Bos taurus H1-2 (Histone H1.2) [P02253]

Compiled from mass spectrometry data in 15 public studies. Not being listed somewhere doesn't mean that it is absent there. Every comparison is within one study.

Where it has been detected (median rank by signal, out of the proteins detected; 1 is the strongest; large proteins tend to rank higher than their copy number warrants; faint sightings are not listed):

• myoblasts	rank 7 of 4800 (1 study)
• testis	rank 12 of 4400 (1 study)
• milk somatic cells	rank 12 of 1500 (1 study)
• rumen wall	rank 11 of 560 (1 study)
• oocytes	rank 20 of 560 (1 study)
• anterior pituitary	rank 95 of 3800 (1 study)
• cerebral cortex	rank 200 of 1200 (1 study)
• liver	rank 180 of 720 (1 study)
• kidney	rank 660 of 5200 (1 study)
• MDBK cells (Bos taurus with Caprine alphaherpesvirus 1)	rank 1500 of 3100 (1 study)
• cumulus cells	rank 1200 of 2100 (1 study)
• endometrial epithelial cells	rank 1100 of 1700 (1 study)
• MDBK cells	rank 1700 of 3100 (1 study)

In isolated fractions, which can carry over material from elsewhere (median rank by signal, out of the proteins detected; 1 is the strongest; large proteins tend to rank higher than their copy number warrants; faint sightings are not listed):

• rod outer segments, membranes	rank 140 of 2900 (1 study)
• uterine fluid, extracellular vesicles	rank 190 of 1600 (2 studies, 170 to 210)
• blood serum, filter-retained particles	rank 180 of 1100 (1 study)